**Polar metabolites in vehicle-treated human SEM leukemia cells**

SEM is a human B-cell precursor acute lymphoblastic leukemia cell line. Here the cells were grown in standard RPMI-1640 medium with fetal bovine serum and a vehicle control for 14 days, with passaging every two days. Their polar metabolites were extracted in methanol and measured with a targeted HILIC LC-MS panel.

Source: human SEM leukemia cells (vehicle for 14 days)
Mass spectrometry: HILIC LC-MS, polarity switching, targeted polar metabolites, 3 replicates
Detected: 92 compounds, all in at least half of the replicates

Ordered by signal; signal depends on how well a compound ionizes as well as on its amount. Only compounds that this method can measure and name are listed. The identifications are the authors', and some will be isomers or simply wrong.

Phosphocholine
Proline
Glycerophosphocholine
Glutamine
Glutamic acid
Arginine
Betaine
Malic acid
Citric acid
Isoleucine
Glutathione
Glyceric acid
Pantothenic acid
Lactic acid
Asparagine
Creatine
ATP
Taurine
Tyrosine
Methionine
Threonine
Palmitic acid
Methionine sulfoxide
Carnitine
CAR 4:0
S-Adenosylmethionine
2-Oxoglutaric acid
Valine
Tryptophan
UTP
Sarcosine
Alanine
Pyridoxine
NAD+
ADP
UDP-GlcNAc
Aspartic acid
Creatinine
Fumaric acid
Nicotinamide
Lysine
Glycerol 3-phosphate
GABA
CTP
Serine
3-Methyl-2-oxovaleric acid
Succinic acid
GTP
CAR 2:0
Ornithine
Argininosuccinic acid
Glycine
cis-Aconitic acid
Citrulline
beta-Alanine
S-Adenosylhomocysteine
NADH
Ureidosuccinic acid
Asymmetric dimethylarginine
Sorbitol
AMP
UDP
N-Acetylglutamic acid
Cystathionine
5'-Methylthioadenosine
GDP
3-Phosphoglyceric acid
Fructose 6-phosphate or Glucose 1-phosphate
Sedoheptulose 7-phosphate
NADPH
Mannose
Glutathione disulfide
Cystine
Acetyl-CoA
Uric acid
Carnosine
CDP
N-Acetylmethionine
FAD
N-Formylmethionine
Phosphoenolpyruvic acid
Homocitrulline
Fructose 1,6-bisphosphate
UMP
Saccharopine
Phosphocreatine
DHAP
GMP
IMP
NADP+
Glucose 6-phosphate
CMP

Phosphocholine gives the largest signal, followed by amino acids such as proline, glutamine, glutamate and arginine, and by glycerophosphocholine.